== Small molecules identified in bile extracts from many animal species by positive-mode LC-MS/MS ==

Bile from a very wide range of animal species was extracted and profiled by liquid chromatography with tandem mass spectrometry in positive ion mode. Compounds were named by matching their fragment spectra to reference libraries. Bile is made by the liver and carries bile acids, pigments, vitamins and other excreted compounds into the gut.

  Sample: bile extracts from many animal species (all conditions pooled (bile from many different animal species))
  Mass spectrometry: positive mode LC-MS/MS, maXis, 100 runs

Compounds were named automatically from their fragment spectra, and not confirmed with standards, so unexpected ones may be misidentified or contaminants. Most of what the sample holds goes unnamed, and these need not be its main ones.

Lumichrome: found in 12 of 100 runs; Phenylalanine: found in 10 of 100 runs; Riboflavin: found in 8 of 100 runs; Tryptophan: found in 7 of 100 runs; Tyrosine: found in 6 of 100 runs.

Riboflavin (vitamin B2), which is partly excreted in bile, is identified along with lumichrome, a breakdown product that riboflavin readily forms on exposure to light. The aromatic amino acids phenylalanine, tryptophan and tyrosine are also matched.